## DG O-36:1

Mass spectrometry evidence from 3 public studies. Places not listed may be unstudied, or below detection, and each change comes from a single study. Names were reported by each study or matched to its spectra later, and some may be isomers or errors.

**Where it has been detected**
* MIA PaCa-2 cells (Homo sapiens): 1 study
* frontal cortex (Homo sapiens): 1 study
* cerebral cortex (Mus musculus): 1 study
* liver (Mus musculus): 1 study

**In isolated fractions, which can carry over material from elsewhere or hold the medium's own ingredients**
* frontal cortex, extracellular vesicles (Homo sapiens): 1 study

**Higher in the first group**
* aged (112 weeks) vs young (8 weeks) — cerebral cortex of male C57BL/6J mice — 1.7x (n=5)